Chlorocebus sabaeus ATXN10 (Ataxin 10)

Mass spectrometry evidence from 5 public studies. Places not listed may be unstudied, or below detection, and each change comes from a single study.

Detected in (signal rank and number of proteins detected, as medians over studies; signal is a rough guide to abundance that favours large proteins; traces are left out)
* Vero E6 cells (Chlorocebus sabaeus with Severe acute respiratory syndrome coronavirus 2); rank 2200 of 4300 (4 studies, 820 to 3800)
* COS-7 cells; rank 3300 of 7900 (1 study)
* Vero E6 cells; rank 3000 of 5100 (2 studies, 2100 to 3800)